cox19 – Cytochrome c oxidase assembly protein cox19, mitochondrial in Schizosaccharomyces pombe

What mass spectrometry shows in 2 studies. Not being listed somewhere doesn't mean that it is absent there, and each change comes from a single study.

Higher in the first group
Schizosaccharomyces pombe whole-cell lysates; phosphate-free medium for 8 h vs before starvation: 1.9-fold
Schizosaccharomyces pombe whole-cell lysates; phosphate-free medium for 12 h vs before starvation: 2.6-fold
Schizosaccharomyces pombe whole-cell lysates; phosphate-free medium for 24 h vs before starvation: 2.7-fold

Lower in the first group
culture medium of Schizosaccharomyces pombe cells grown in defined synthetic medium for 12 h; phosphate starvation for 12 h vs phosphate-replete medium: quantified only in phosphate-replete (n=3)